## NUB1 – NEDD8 ultimate buster 1 in Bos taurus [F6QQ96]

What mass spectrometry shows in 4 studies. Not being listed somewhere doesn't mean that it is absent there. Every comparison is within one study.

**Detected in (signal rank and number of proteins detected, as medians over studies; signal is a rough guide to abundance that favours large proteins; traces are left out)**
- myoblasts: rank 2200 of 4800 (1 study)
- anterior pituitary: rank 2400 of 3800 (1 study)
- testis: rank 2900 of 4400 (1 study)

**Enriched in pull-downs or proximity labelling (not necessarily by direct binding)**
- immunoprecipitates from bovine testis | anti-alpha4s pull-down vs OX8 control antibody pull-down | 21x (n=4)